# Homo sapiens MCCC2 (Methylcrotonoyl-CoA carboxylase beta chain, mitochondrial) [Q9HCC0] (entries 1 to 255 of 1022)

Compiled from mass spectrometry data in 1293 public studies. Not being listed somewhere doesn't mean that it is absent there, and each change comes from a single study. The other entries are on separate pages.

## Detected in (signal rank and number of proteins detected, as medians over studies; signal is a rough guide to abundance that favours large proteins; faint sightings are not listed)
* prostate tumor orthograft (Homo sapiens with Mus musculus); #73 of 3000 (1 study)
* kidney tubulointerstitium; #230 of 6800 (1 study)
* mammary xenograft tumor (Homo sapiens with Mus musculus); #250 of 8100 (1 study)
* Huh7 cells (Homo sapiens with MERS coronavirus); #270 of 6900 (1 study)
* kidney cortex; #240 of 4600 (2 studies, 200 to 280)
* kidney tubules; #300 of 5000 (1 study)
* MCF7 and T47D cells; #390 of 7400 (1 study)
* right atrium; #360 of 5200 (2 studies, 320 to 400)
* HBLAK cells; #260 of 2400 (1 study)
* NUGC-4 cells; #260 of 2300 (1 study)
* SU.86.86 cells; #500 of 7900 (1 study)
* heart left ventricle; #320 of 3100 (5 studies, 250 to 360)
* skin tumor; #460 of 6500 (1 study)
* myocardium; #310 of 2800 (1 study)
* left ventricle; #410 of 5000 (5 studies, 250 to 610)
* GSC456 glioblastoma stem cells; #520 of 7000 (1 study)
* PEO1 cells; #500 of 6300 (1 study)
* hepatocytes; #380 of 3500 (7 studies, 270 to 550)
* pancreatic cancer cells; #510 of 6300 (3 studies, 420 to 1800)
* interventricular septum; #480 of 5400 (1 study)
* MKN45 cells; #320 of 2400 (1 study)
* differentiated neural progenitor cells; #510 of 5900 (1 study)
* SW1710 cells; #340 of 2500 (1 study)
* left atrium; #510 of 5300 (1 study)
* liver; #480 of 4700 (21 studies, middle half 410 to 550)
* RT-112 cells; #360 of 2600 (1 study)
* primary hepatocytes; #500 of 4900 (3 studies, 470 to 510)
* patient-derived tumoroids; #600 of 6600 (1 study)
* SW1463 cells; #700 of 8600 (1 study)
* proximal tubular epithelial cells; #600 of 6400 (1 study)
* bladder cancer cell lines; #540 of 4900 (1 study)
* HepaRG cells; #360 of 2200 (3 studies, 240 to 430)
* LS180 cells; #810 of 11000 (1 study)
* liver spheroids; #480 of 3700 (2 studies, 230 to 730)
* kidney; #420 of 2700 (10 studies, middle half 250 to 530)
* Calu-3 cells; #690 of 7400 (2 studies, 320 to 1100)
* 22Rv1 cells; #570 of 5100 (8 studies, middle half 440 to 1200)
* left atrial appendage; #380 of 2200 (1 study)
* KM12L4a cells; #610 of 5600 (1 study)
* cancer cell lines; #690 of 6900 (2 studies, 590 to 790)
* breast tumor; #530 of 4100 (7 studies, 53 to 1200)
* KM12C cells; #690 of 6800 (1 study)
* UPMM3 cells; #480 of 3200 (1 study)
* SW480 and SW620 cells; #510 of 3700 (1 study)
* RC-K8 cells; #760 of 7800 (1 study)
* Flp-In T-REx 293 cells; #790 of 8300 (1 study)
* THP-1 macrophages (Homo sapiens with Vaccinia virus); #730 of 7200 (1 study)
* acute myeloid leukemia cells; #570 of 4300 (1 study)
* retinal pigment epithelium; #750 of 7100 (1 study)
* ovarian carcinoma; #590 of 4400 (1 study)
* Huh7 cells (Homo sapiens with SARS coronavirus); #720 of 6500 (1 study)
* TT cells; #810 of 8100 (1 study)
* UPMM2 cells; #490 of 3000 (1 study)
* VM-Cub-1 cells; #440 of 2400 (1 study)
* SK-MEL-28 cells; #760 of 7000 (2 studies, 750 to 770)
* SW620 cells; #660 of 5000 (6 studies, 320 to 1200)
* left ventricle myocardium; #490 of 2700 (2 studies, 420 to 560)
* 92-1 cells; #500 of 2900 (1 study)
* VL-17A cells; #730 of 6100 (1 study)
* KM12SM cells; #760 of 6700 (1 study)
* tumor; #750 of 6200 (1 study)
* intestine; #480 of 2600 (1 study)
* heart; #510 of 2800 (5 studies, 300 to 1000)
* low-grade serous ovarian carcinoma cell lines; #720 of 5500 (1 study)
* exocrine pancreas; #740 of 5800 (2 studies, 610 to 880)
* MUTZ-3 cells; #630 of 4200 (1 study)
* CHLA-266 cells; #510 of 2700 (1 study)
* Huh1 cells; #760 of 5900 (2 studies, 660 to 850)
* MD55A3 cells; #880 of 7700 (1 study)
* Caco-2 cells (Homo sapiens with Severe acute respiratory syndrome coronavirus 2); #720 of 5100 (4 studies, 620 to 780)
* iPSC-derived cardiomyocytes; #780 of 6000 (7 studies, 660 to 3300)
* lymphoblastoid cells; #610 of 3600 (2 studies, 440 to 770)
* prefrontal cortex; #940 of 8500 (1 study)
* ovarian clear cell carcinoma cells; #790 of 6100 (1 study)
* KMS-34 cells; #690 of 4700 (1 study)
* K029A cells; #830 of 6600 (1 study)
* MIA PaCa-2 cells; #730 of 5100 (13 studies, middle half 660 to 1000)
* KM12 cells; #760 of 5500 (2 studies, 500 to 1000)
* urothelial tumoroids; #630 of 3800 (1 study)
* GP2d cells; #810 of 6200 (1 study)
* bile duct; #700 of 4600 (1 study)
* bronchoalveolar lavage fluid; #700 of 4600 (1 study)
* NCM460 cells; #380 of 1300 (1 study)
* BT-20 cells; #800 of 6000 (2 studies, 680 to 920)
* enteroids; #830 of 6300 (1 study)
* HMy2.C1R cells; #910 of 7700 (1 study)
* myospheres; #520 of 2500 (1 study)
* WM239A cells; #880 of 7200 (1 study)
* urothelial tumor cells; #640 of 3700 (1 study)
* Hep3B2.1-7 cells; #850 of 6600 (1 study)
* peripheral blood leukocytes; #670 of 4100 (1 study)
* pancreatic islets; #730 of 4700 (3 studies, 520 to 1900)
* tubulointerstitium; #380 of 1300 (1 study)
* AML blasts; #810 of 5800 (2 studies, 600 to 1000)
* BT-474 cells; #820 of 5800 (4 studies, 160 to 900)
* RPMI-8226 cells; #750 of 4900 (3 studies, 740 to 1400)
* adrenal gland; #860 of 6300 (3 studies, 830 to 890)
* right atrial appendage; #680 of 3900 (1 study)
* MCF7 cells; #700 of 4100 (36 studies, middle half 500 to 760)
* HepG2 cells; #840 of 5800 (21 studies, middle half 590 to 940)
* pancreas; #740 of 4500 (5 studies, 630 to 1200)
* jejunal enteroids; #900 of 6700 (1 study)
* nasal epithelium ALI culture (Homo sapiens with Severe acute respiratory syndrome coronavirus 2); #720 of 4300 (1 study)
* intervertebral disc; #410 of 1400 (1 study)
* A549 cells (Homo sapiens with Human adenovirus C serotype 5); #830 of 5600 (1 study)
* paraganglioma; #650 of 3500 (1 study)
* cervical squamous cell carcinoma cells; #890 of 6300 (1 study)
* valve interstitial cells; #980 of 7600 (1 study)
* HCCLM3 cells; #860 of 5800 (1 study)
* gastric cancer cell lines; #970 of 7500 (1 study)
* craniopharyngioma; #680 of 3600 (1 study)
* T47D cells; #740 of 4300 (8 studies, middle half 630 to 990)
* hepatocyte spheroids; #640 of 3200 (3 studies, 390 to 670)
* pancreatic neuroendocrine neoplasm; #940 of 7000 (1 study)
* OE33 cells; #760 of 4600 (2 studies, 620 to 910)
* Caco-2 cells; #790 of 4900 (6 studies, 620 to 1900)
* nasal epithelium ALI culture; #750 of 4300 (1 study)
* CD34+ hematopoietic stem/progenitor cells; #960 of 7000 (1 study)
* AsPC-1 cells; #730 of 4000 (3 studies, 690 to 870)
* ME-1 cells; #890 of 5800 (1 study)
* endometrium; #740 of 4000 (1 study)
* jejunal enterocytes; #920 of 6200 (1 study)
* intervertebral disc (Homo sapiens with Mycobacterium tuberculosis); #440 of 1400 (1 study)
* NCI-H292 cells; #540 of 2000 (1 study)
* Calu-3 cells (Homo sapiens with Severe acute respiratory syndrome coronavirus 2); #1000 of 7400 (4 studies, 480 to 1200)
* TEX cells; #990 of 6800 (1 study)
* SNU-C5 cells (Homo sapiens with Escherichia coli); #1200 of 9100 (1 study)
* MEG-01 cells; #1000 of 7300 (2 studies, 810 to 1300)
* PSN1 cells; #1200 of 8900 (1 study)
* cultured breast cell line; #1000 of 6900 (1 study)
* cardiac microtissue; #720 of 3300 (1 study)
* peripheral blood leukemia cells; #940 of 5600 (3 studies, 940 to 1300)
* N/TERT-1 keratinocytes; #1000 of 6900 (1 study)
* SUM159PT cells; #940 of 5600 (6 studies, 820 to 1800)
* occipital artery; #820 of 4200 (1 study)
* KYSE-270 cells; #1200 of 8300 (1 study)
* peripheral blood AML blasts; #950 of 5500 (1 study)
* U251 cells; #940 of 5400 (3 studies, 890 to 1000)
* SNU-C5 cells; #1100 of 8000 (1 study)
* colon goblet cells; #1100 of 6800 (1 study)
* mobilized peripheral blood CD34+ cells; #1200 of 8300 (1 study)
* HLE-B3 cells; #890 of 4600 (1 study)
* BT12 cells; #630 of 2400 (1 study)
* Panc 10.05 cells; #970 of 5500 (1 study)
* HepAD38 cells; #870 of 4400 (1 study)
* choroid plexus organoids; #1100 of 6300 (1 study)
* liver metastasis; #1100 of 7000 (1 study)
* prostate cancer cells; #1200 of 8400 (2 studies, 510 to 1900)
* UPMD2 cells; #760 of 3200 (1 study)
* NUGC cells; #640 of 2200 (1 study)
* B-ALL cells; #580 of 1800 (1 study)
* colorectal cancer organoids; #920 of 4600 (4 studies, 610 to 1400)
* low-grade serous ovarian cancer cells; #800 of 3400 (1 study)
* chronic lymphocytic leukemia cells; #850 of 3800 (3 studies, 690 to 1000)
* LS1034 cells; #1200 of 7900 (1 study)
* EGI-1 cells; #1100 of 5800 (1 study)
* SW480 cells; #1100 of 6500 (9 studies, middle half 1000 to 1500)
* jejunal mucosa; #1100 of 6400 (1 study)
* Huh7 cells (Homo sapiens with Severe acute respiratory syndrome coronavirus 2); #1100 of 5900 (2 studies, 1000 to 1100)
* mammary epithelial and breast cancer cell lines; #920 of 4300 (1 study)
* NB1 cells; #1300 of 8300 (2 studies, 760 to 1800)
* C3A cells; #820 of 3400 (1 study)
* cardiac organoids; #1000 of 5200 (2 studies, 820 to 1200)
* prostate; #710 of 2500 (3 studies, 300 to 1100)
* pancreatic duct-like organoids; #1000 of 5200 (2 studies)
* glioblastoma tumor; #790 of 3100 (1 study)
* glioblastoma stem cells; #760 of 2900 (2 studies, 450 to 1100)
* Huh7 cells; #1200 of 7000 (12 studies, middle half 840 to 1600)
* trophoblast stem cells; #1000 of 5200 (2 studies, 700 to 1400)
* BT-549 cells; #1100 of 5900 (4 studies, 400 to 1400)
* hippocampal graft (Homo sapiens with Mus musculus); #1300 of 7600 (1 study)
* SW48 cells; #830 of 3400 (1 study)
* metastatic pancreatic ductal adenocarcinoma tumor; #1200 of 7000 (1 study)
* UM-UC-3 cells; #920 of 4100 (2 studies, 840 to 1000)
* A549 cells (Homo sapiens with Simian adenovirus Y25 with Severe acute respiratory syndrome coronavirus 2); #1200 of 6400 (1 study)
* glioma stem cells; #1200 of 7000 (3 studies, 760 to 2800)
* ovarian tumor; #1200 of 7300 (3 studies, 900 to 2400)
* medulloblastoma; #1300 of 7700 (2 studies)
* colon mucosa; #890 of 3700 (4 studies, 750 to 940)
* leukemic stem/progenitor cells; #1300 of 7800 (1 study)
* medulloblastoma tumor; #1300 of 8300 (1 study)
* OVCAR-3 cells; #1300 of 7300 (3 studies, 860 to 2300)
* colon organoids; #1100 of 5400 (2 studies, 960 to 1200)
* CD34+ bone marrow cells; #950 of 4100 (1 study)
* intestinal epithelial cell monolayers; #1100 of 5500 (1 study)
* MKN cells; #700 of 2200 (1 study)
* H441 cells; #1300 of 7600 (3 studies, 1100 to 1400)
* bone marrow plasma cells; #1000 of 4900 (2 studies, 1000 to 1100)
* SD-1 cells; #1100 of 5700 (1 study)
* thyroid gland; #950 of 4000 (3 studies, 800 to 960)
* SK-N-BE(2)-C cells; #1000 of 4700 (1 study)
* brainstem; #960 of 4000 (1 study)
* PL45 cells; #750 of 2500 (1 study)
* HCC1937 cells; #960 of 4100 (1 study)
* placenta; #600 of 1600 (1 study)
* granulosa cells; #960 of 4000 (4 studies, 660 to 1900)
* SK-BR-3 cells; #1100 of 5600 (3 studies, 610 to 2200)
* T24 cells; #1200 of 5700 (3 studies, 1000 to 2300)
* Ewing sarcoma cells; #1300 of 7300 (1 study)
* OECM-1 cells; #1300 of 6700 (1 study)
* JJN-3 cells; #1400 of 8400 (1 study)
* A549-hACE2 cells; #1300 of 6700 (1 study)
* SK-N-SH cells; #880 of 3300 (1 study)
* 293T cells (Homo sapiens with Severe acute respiratory syndrome coronavirus 2); #1300 of 7600 (1 study)
* Hs 578T cells; #1200 of 5800 (1 study)
* RKO cells; #1200 of 5600 (8 studies, middle half 960 to 1400)
* testis; #1200 of 5700 (1 study)
* cultured cancer cells; #1400 of 8300 (1 study)
* OV231 cells; #1300 of 7200 (1 study)
* 293T cells; #1100 of 5400 (2 studies, 980 to 1300)
* NCI-H929 cells; #1400 of 8500 (1 study)
* A549-hACE2 cells (Homo sapiens with Severe acute respiratory syndrome coronavirus 2); #1300 of 6700 (1 study)
* osteosarcoma cells; #1300 of 7100 (1 study)
* ReN-derived astrocytes; #760 of 2300 (1 study)
* SUIT-2.028 cells; #660 of 1700 (1 study)
* NCI-H838 cells; #880 of 3100 (1 study)
* B cells; #1100 of 4900 (2 studies, 1000 to 1200)
* CD8+ T cells; #860 of 2900 (1 study)
* A549 cells (Homo sapiens with Influenza A virus); #1300 of 7100 (4 studies, 1200 to 1500)
* BE(2)-C cells; #1200 of 5400 (2 studies, 870 to 1500)
* hippocampus; #1000 of 4100 (4 studies, 1000 to 1300)
* stratum corneum; #950 of 3500 (1 study)
* brain; #1100 of 4700 (5 studies, 1000 to 1700)
* MDA-MB-415 cells; #1000 of 4000 (1 study)
* iPSC-derived neural cells; #1500 of 8300 (1 study)
* MelJuSo cells; #1100 of 5000 (2 studies, 850 to 1400)
* CD4+ T cells; #1400 of 7700 (2 studies, 990 to 1900)
* glioblastoma primary cells; #910 of 3200 (1 study)
* NCI-H1975 cells; #890 of 3000 (1 study)
* Patu-T cells; #850 of 2800 (1 study)
* temporal artery; #1100 of 4200 (1 study)
* adrenal medulla; #800 of 2400 (1 study)
* U1 cells (Homo sapiens with Human immunodeficiency virus 1); #1300 of 6400 (1 study)
* AML cells; #1300 of 5800 (4 studies, 850 to 1800)
* microglia; #1400 of 7200 (1 study)
* H226 cells; #920 of 3100 (1 study)
* colorectal tumor; #1000 of 4000 (5 studies, 820 to 1800)
* HUVEC-CS cells; #1300 of 5900 (1 study)
* right ventricle myocardium; #850 of 2600 (1 study)
* Panc-1 cells; #1300 of 5900 (7 studies, 1100 to 2100)
* iPSC-derived cardiac cells; #1400 of 6800 (1 study)
* breast; #1300 of 5900 (3 studies, 780 to 1700)
* lymphoma cell lines; #1600 of 9100 (1 study)
* MM.1S cells; #1300 of 5600 (8 studies, middle half 890 to 1600)
* stem cell-derived cerebral organoids; #1300 of 5600 (1 study)
* iPSC-derived microglia; #1200 of 4800 (4 studies, 1100 to 1400)
* RH36 cells; #1100 of 4300 (1 study)
* tonsil; #1200 of 5000 (1 study)
* A549 cells; #1300 of 6200 (27 studies, middle half 1200 to 1600)
* PNT1A cells; #1200 of 5300 (1 study)
* LP-1 cells; #1500 of 8100 (1 study)
* LGG275 astrocytoma cells; #1200 of 5300 (1 study)
* LS174T cells; #1200 of 4700 (2 studies, 900 to 1400)
* iPSC-derived astrocytes; #1400 of 6800 (4 studies, 490 to 1800)
* 451Lu cells; #1100 of 4000 (1 study)